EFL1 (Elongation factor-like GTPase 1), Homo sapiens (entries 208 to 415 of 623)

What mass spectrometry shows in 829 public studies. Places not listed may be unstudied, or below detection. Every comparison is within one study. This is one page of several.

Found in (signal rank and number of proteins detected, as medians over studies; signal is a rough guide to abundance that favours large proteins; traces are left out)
- trophectoderm stem cells | #1600 of 3000 (1 study)
- ERα-CALUX cells | #1900 of 4700 (1 study)
- HEL92.1.7 cells | #2200 of 5800 (1 study)
- intestinal organoid monolayers (Homo sapiens with microbial community) | #2300 of 6300 (1 study)
- AMO-1 cells | #1800 of 3900 (2 studies, 1500 to 2100)
- HMy2.C1R cells | #2500 of 7700 (1 study)
- A549-ACE2 cells (Homo sapiens with Severe acute respiratory syndrome-related coronavirus) | #2200 of 5700 (1 study)
- T47D cells | #2100 of 5200 (6 studies, 1200 to 2500)
- medulloblastoma | #2500 of 7700 (2 studies, 2000 to 3000)
- neural stem cells | #2600 of 8400 (2 studies, 2000 to 3300)
- GAMG cells | #2400 of 7000 (2 studies, 2200 to 2600)
- LNCaP cells | #2300 of 6300 (5 studies, 1400 to 2900)
- tumor pericytes | #2200 of 5600 (1 study)
- 293T cells (Homo sapiens with Severe acute respiratory syndrome coronavirus 2) | #2500 of 7600 (1 study)
- VCaP cells | #2300 of 6300 (2 studies, 1700 to 2900)
- telencephalic organoids | #2200 of 5900 (1 study)
- HFF-1 cells | #2100 of 5400 (3 studies, 2000 to 3100)
- Ewing sarcoma cells | #2500 of 7300 (1 study)
- prefrontal cortex | #2700 of 8500 (1 study)
- RPE1 cells | #1800 of 3800 (4 studies, 1700 to 2100)
- T2 cells | #2000 of 4700 (1 study)
- iPSC-derived cardiomyocytes | #2300 of 6200 (5 studies, 1800 to 3400)
- MCF-7 cells | #2400 of 6400 (20 studies, middle half 1700 to 2800)
- head and neck squamous cell carcinoma tumor | #2900 of 9200 (1 study)
- HBEC3-KT cells | #2000 of 4600 (1 study)
- 1BR3-hTERT cells | #2600 of 7400 (1 study)
- LX-2 cells | #2600 of 7300 (2 studies, 2500 to 2600)
- LM3 cells | #2200 of 5300 (1 study)
- mammary xenograft tumor (Homo sapiens with Mus musculus) | #2700 of 8100 (1 study)
- dermal lymphatic endothelial cells | #2100 of 4600 (1 study)
- Tig120 fibroblasts | #1800 of 3500 (1 study)
- low-grade serous ovarian carcinoma cell lines | #2300 of 5500 (1 study)
- iPSC-derived myoblasts | #2300 of 5700 (1 study)
- limbal epithelial stem cells | #2000 of 4100 (1 study)
- CaOV3 cells | #2200 of 5000 (1 study)
- NB4 cells | #2400 of 6000 (1 study)
- pluripotent stem cells | #2300 of 5600 (1 study)
- T cells | #2200 of 5100 (3 studies, 2200 to 2600)
- breast | #2400 of 5900 (1 study)
- dermal microvascular endothelial cells | #2600 of 6700 (2 studies, 2000 to 3200)
- IGROV1 cells | #2300 of 5200 (1 study)
- RS4;11 cells | #2400 of 5800 (1 study)
- esophagus | #2400 of 5800 (3 studies, 700 to 2600)
- NBL-S cells | #2000 of 3900 (1 study)
- prostate tumor orthograft (Homo sapiens with Mus musculus) | #1700 of 3000 (1 study)
- HT-29 cells | #2900 of 8300 (4 studies, 2200 to 3400)
- neural progenitor cells | #2700 of 7300 (3 studies, 2700 to 3100)
- HT-1080 cells | #2900 of 8200 (3 studies, 2600 to 2900)
- ovarian tumor | #2700 of 7300 (3 studies, 2600 to 3500)
- NT2-D1 cells | #2200 of 4800 (1 study)
- LNCaP AI cells | #2600 of 6700 (1 study)
- NCI-H292 cells | #2500 of 6000 (1 study)
- Kasumi-1 cells | #2100 of 4500 (3 studies, 1600 to 2300)
- lentoid bodies | #3000 of 8700 (1 study)
- KM12SM cells | #2600 of 6700 (1 study)
- Capan-2 cells | #2200 of 4900 (1 study)
- SD-1 cells | #2400 of 5700 (1 study)
- KG-1 cells | #2500 of 6000 (1 study)
- PC-3 cells | #2700 of 6900 (7 studies, 1300 to 4100)
- iPSC-derived cardiomyocyte differentiation culture | #2100 of 4400 (1 study)
- HFF-1 cells (Homo sapiens with Monkeypox virus) | #1800 of 3000 (1 study)
- induced neurons | #2800 of 7600 (3 studies, 2200 to 2900)
- TIG-3 cells | #2600 of 6700 (1 study)
- OCI-AML5 cells | #2500 of 5900 (1 study)
- 293T cells | #2400 of 5400 (2 studies, 2200 to 2600)
- bronchial epithelial cells | #2400 of 5500 (1 study)
- retinal pigment epithelium | #2700 of 7100 (1 study)
- memory T cells | #2400 of 5500 (1 study)
- skin fibroblasts | #2100 of 4300 (8 studies, middle half 1600 to 2700)
- OVSAHO cells | #2300 of 5000 (1 study)
- DU145 cells | #2600 of 6200 (2 studies, 2100 to 3100)
- endothelial colony forming cells | #3000 of 8300 (1 study)
- granulosa cells | #2400 of 5200 (2 studies, 1700 to 3000)
- MOLM-13 cells | #2900 of 7600 (2 studies, 2700 to 3000)
- T-REx-293 cells | #2800 of 7100 (2 studies, 1900 to 3600)
- iPSC-derived neurons | #2700 of 6800 (6 studies, 1500 to 3300)
- 22Rv1 cells | #2600 of 6300 (4 studies, 1800 to 3200)
- SW480 cells | #2800 of 7400 (6 studies, 2500 to 4100)
- UT-7 cells | #2500 of 5900 (1 study)
- epidermis of skin equivalent | #2000 of 3700 (1 study)
- EOL-1 cells | #2500 of 5900 (1 study)
- skeletal muscle myotubes | #1900 of 3400 (2 studies, 1700 to 2100)
- TT cells | #3000 of 8100 (1 study)
- Mast97 cells | #3100 of 8700 (1 study)
- ES-2 cells | #2300 of 4800 (1 study)
- HCCLM3 cells | #2500 of 5800 (1 study)
- BT-20 cells | #2600 of 6000 (2 studies, 2400 to 2800)
- KG-1a cells | #2600 of 6000 (1 study)
- MV4-11 cells | #2700 of 6700 (5 studies, 2100 to 3900)
- bronchial epithelial cells (Homo sapiens with Severe acute respiratory syndrome-related coronavirus) | #2500 of 5400 (1 study)
- HEK293T cells | #2500 of 5700 (32 studies, middle half 1500 to 3100)
- coronary artery endothelial cells | #2300 of 4800 (1 study)
- medulloblastoma tumor | #3100 of 8300 (1 study)
- MFM223 and MDA-MB-231 cells | #2800 of 6900 (1 study)
- JeKo-1 cells | #2500 of 5500 (1 study)
- frontal lobe | #1800 of 3000 (1 study)
- CD8+ CAR-T cells | #2700 of 6400 (1 study)
- UM-UC-3 cells | #2200 of 4100 (2 studies, 1500 to 2900)
- H460 cells | #2700 of 6500 (1 study)
- PL-21 cells | #2600 of 5700 (1 study)
- kidney | #2100 of 3900 (3 studies, 1500 to 3800)
- A375 cells | #2600 of 6000 (12 studies, middle half 2100 to 2900)
- A431/CCKBR cells | #2000 of 3500 (1 study)
- UPMD2 cells | #1900 of 3200 (1 study)
- iPSC-derived astrocytes | #2800 of 6800 (4 studies, 2600 to 3200)
- valve interstitial cells | #3000 of 7600 (1 study)
- monocyte-derived macrophages | #2600 of 5700 (4 studies, 2400 to 4000)
- Flp-In T-REx 293 cells | #3100 of 8300 (1 study)
- DAOY cells | #2600 of 5900 (2 studies, 2600 to 2700)
- HepAD38 cells | #2300 of 4400 (1 study)
- HEK293 cells | #2900 of 6900 (35 studies, middle half 2300 to 3500)
- H441 cells | #3000 of 7700 (2 studies, 2900 to 3100)
- Caco-2 cells | #2700 of 6000 (4 studies, 180 to 3500)
- low-density neutrophils | #1900 of 3100 (1 study)
- SNU-423 cells | #2800 of 6600 (1 study)
- skin-derived mast cells | #2200 of 4100 (1 study)
- OCI-AML2 cells | #2500 of 5200 (2 studies, 2400 to 2600)
- NIH:OVCAR-3 cells | #2400 of 4900 (1 study)
- iPSC-derived macrophages | #2500 of 5300 (3 studies, 2400 to 3400)
- colon mucosa | #2300 of 4200 (3 studies, 2100 to 2400)
- olfactory neuroepithelial cells | #1900 of 2900 (1 study)
- skin organoid epidermis | #2900 of 7100 (1 study)
- SK-MEL-28 cells | #3600 of 11000 (1 study)
- hepatic progenitor cells | #2000 of 3400 (1 study)
- K562 cells | #2700 of 6200 (19 studies, middle half 2100 to 3100)
- MAST109 cells | #3300 of 8700 (1 study)
- AC16 cells | #2800 of 6500 (2 studies)
- A2780 cells | #3000 of 7300 (3 studies, 2200 to 3400)
- bronchial epithelial cells (Homo sapiens with Severe acute respiratory syndrome coronavirus 2) | #2600 of 5400 (1 study)
- ME-1 cells | #2700 of 5800 (1 study)
- colorectal adenoma | #2500 of 5200 (2 studies)
- naive T cells | #2600 of 5400 (1 study)
- RERF-LC-KJ cells | #2000 of 3300 (1 study)
- MCF7-TR cells | #2000 of 3100 (1 study)
- KGN cells | #2400 of 4600 (2 studies, 2100 to 2600)
- MDA-MB-415 cells | #2200 of 4000 (1 study)
- chronic lymphocytic leukemia cells | #2200 of 3800 (3 studies, 1400 to 2400)
- umbilical vein endothelial cells | #2700 of 5900 (3 studies, 2600 to 3400)
- HSMM-C3 cells | #2300 of 4100 (1 study)
- pancreatic neuroendocrine neoplasm | #3000 of 7000 (1 study)
- PNT1A cells | #2600 of 5300 (1 study)
- SKOV3-IP1 cells | #2800 of 6300 (1 study)
- lung adenocarcinoma cells | #3000 of 7100 (2 studies, 2700 to 3300)
- SKM-1 cells | #2800 of 6000 (1 study)
- MelJuSo cells | #2900 of 6700 (1 study)
- monocytes | #2200 of 3900 (1 study)
- cultured adipocytes | #2800 of 6000 (1 study)
- SUM159PT cells | #2700 of 5600 (5 studies, 1600 to 3800)
- Huh7 cells (Homo sapiens with MERS coronavirus) | #3000 of 6900 (1 study)
- HepG2 cells | #3100 of 7700 (13 studies, middle half 3000 to 4100)
- myotubes | #2500 of 4800 (1 study)
- skin | #2500 of 4700 (3 studies, 2100 to 2900)
- DLD-1 cells | #2700 of 5600 (6 studies, 1800 to 4300)
- patient-derived glioblastoma cells | #2300 of 4100 (1 study)
- gastric cancer cell lines | #3100 of 7500 (1 study)
- jejunal enterocytes | #2800 of 6200 (1 study)
- breast tumor | #2500 of 4700 (4 studies, 1100 to 2800)
- HCT116 cells | #2800 of 6100 (22 studies, middle half 1900 to 3300)
- colon goblet cells | #3000 of 6800 (1 study)
- microglia | #3100 of 7200 (1 study)
- SW1463 cells | #3400 of 8600 (1 study)
- prostate cancer organoids | #3100 of 7100 (1 study)
- white matter | #3000 of 6900 (1 study)
- OECM-1 cells | #3000 of 6700 (1 study)
- trophoblast stem cells | #2600 of 5200 (2 studies, 1600 to 3700)
- OCI-AML3 cells | #2800 of 6000 (1 study)
- SK-HEP-1 cells | #2200 of 3600 (1 study)
- skin tumor | #3000 of 6500 (1 study)
- Huh7 cells | #3200 of 7600 (7 studies, 2400 to 4700)
- coronary artery smooth muscle cells | #2300 of 3800 (1 study)
- PLB-985 cells | #2800 of 5900 (1 study)
- hematopoietic stem cells | #2200 of 3500 (1 study)
- MM.1S cells | #2800 of 5900 (7 studies, 850 to 4000)
- KCNR cells | #3500 of 8700 (1 study)
- JHOC-5 cells | #2600 of 5100 (1 study)
- SET-2 cells | #2800 of 5900 (1 study)
- lung microvascular endothelial cells | #2500 of 4600 (1 study)
- RD cells | #3300 of 7700 (2 studies, 2700 to 3800)
- pancreatic tumor | #3400 of 8200 (2 studies, 3100 to 3600)
- pancreas | #2700 of 5500 (2 studies, 2200 to 3300)
- foreskin fibroblasts | #3200 of 7200 (1 study)
- peripheral blood leukocytes | #2400 of 4100 (1 study)
- IMR-90 cells | #3200 of 7500 (1 study)
- Hep3B2.1-7 cells | #3000 of 6600 (1 study)
- embryoid bodies | #3200 of 7200 (1 study)
- EGI-1 cells | #2900 of 5800 (1 study)
- HSB-2 cells | #2200 of 3300 (1 study)
- SW620 cells | #3100 of 6800 (3 studies, 2800 to 4200)
- LGG275 astrocytoma cells | #2800 of 5300 (1 study)
- lung | #3600 of 8800 (3 studies, 2700 to 4100)
- KARPAS-45 cells | #2200 of 3400 (1 study)
- trophectoderm-like cells | #3500 of 8600 (1 study)
- exocrine pancreas | #3100 of 6700 (1 study)
- LOUCY cells | #2300 of 3600 (1 study)
- pancreatic cancer cells | #3200 of 7000 (2 studies, 3200 to 3300)
- Burkitt lymphoma tumor | #2700 of 4900 (1 study)
- SNU-387 cells | #3100 of 6300 (2 studies, 1700 to 4400)
- neutrophils | #2500 of 4100 (2 studies, 1900 to 3000)
- SK-OV-3 cells | #2700 of 4900 (1 study)
- THP-1 cells | #3000 of 6100 (10 studies, middle half 2000 to 3200)
- BLM cells | #3400 of 7700 (1 study)
- blood neutrophils | #2400 of 4000 (5 studies, 610 to 2600)
- H1299 cells | #3300 of 7300 (3 studies, 2400 to 3500)
- SIG-M5 cells | #3000 of 5800 (1 study)
- AML cells | #3000 of 6000 (3 studies, 2700 to 4000)
- MIA PaCa-2 cells | #3000 of 6100 (7 studies, 2100 to 4400)
- CD4+CCR6+ T cells | #2800 of 5000 (1 study)
- bone marrow mesenchymal progenitor cells | #2300 of 3500 (1 study)